# Mus musculus Mbip MAP3K12-binding inhibitory protein 1

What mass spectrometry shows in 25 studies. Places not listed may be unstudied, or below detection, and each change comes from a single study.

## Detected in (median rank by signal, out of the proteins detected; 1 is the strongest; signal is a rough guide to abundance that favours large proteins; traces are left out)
ovary	rank 2100 of 7900 (1 study)
lung adenocarcinoma cells	rank 3000 of 5500 (1 study)
B cells	rank 4100 of 7500 (1 study)
MIN6 cells	rank 4400 of 8300 (1 study)
neural progenitor cells	rank 4100 of 6300 (1 study)
embryonic stem cells	rank 4300 of 6400 (4 studies, 3000 to 5200)
pluripotent stem cells	rank 4600 of 7000 (1 study)
hepatoma cells	rank 5100 of 8600 (1 study)
microglia	rank 4800 of 7400 (2 studies, 3300 to 6300)
somites	rank 4900 of 7800 (1 study)
embryo head	rank 4900 of 7400 (1 study)
anterior presomitic mesoderm	rank 5100 of 7800 (1 study)
posterior presomitic mesoderm	rank 5100 of 7800 (1 study)

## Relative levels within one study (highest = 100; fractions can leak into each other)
fractions of neural stem cells: nucleus 100, cytosol 41, whole 26

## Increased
CD3/CD28 stimulation for 48 h vs not stimulated, Foxk1 knockout, in CD8+ T cells from wild-type mice: 1.8x (n=4)
120 h vs 0 h, in mouse embryonic stem cell-derived gastruloids: quantified only in 120 h (n=3)

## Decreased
medium from Atg7 knockout adipocytes vs medium from wild type adipocytes, both on high-fat diet, in medium conditioned for 24 h by gonadal white adipose tissue adipocytes from high-fat-diet-fed mice: 14x (n=4)
IgE, IL-4 and IL-33 vs untreated, in cultured primary mouse mast cells: 1.8x (n=4)
early pachytene vs zygotene spermatocytes, in sorted male germ cells from mouse testis: 2.8x (n=3)

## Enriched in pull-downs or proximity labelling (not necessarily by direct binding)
IFT140 pull-down vs GFP control pull-down, in wild-type embryos, in immunoprecipitates from E11.5 mouse embryos: quantified only in WT IFT140 IP (n=6)
IFT140 pull-down vs GFP control pull-down, in Wdr35 knockout embryos, in immunoprecipitates from E11.5 mouse embryos: quantified only in KO IFT140 IP (n=6)
anti-PER2 immunoprecipitation vs IgG control, wild-type extract, in immunoprecipitates from liver nuclear extracts of mice: quantified only in PER2 IP wild-type (n=2)
anti-PER2 immunoprecipitation from wild-type vs Per1/2 knockout extract, in immunoprecipitates from liver nuclear extracts of mice: 4x (n=2)
POLE4-TurboID pull-down vs control, in streptavidin pull-downs of biotinylated proteins from S-phase synchronized mouse NIH3T3 cells: quantified only in POLE4 (n=2)

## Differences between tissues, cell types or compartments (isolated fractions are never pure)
nucleus vs whole cell input, in mouse neural stem cells: 3.9x higher (n=4)
nucleus vs cytosol, in mouse neural stem cells: 2.3x higher (n=4)

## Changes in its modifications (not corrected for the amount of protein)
S22 phosphorylation (Q99LQ1): Ybx1 shRNA knockdown vs non-targeting shRNA, in mouse Ba/F3 pro-B cells expressing JAK2 V617F: 1.7x lower (n=4)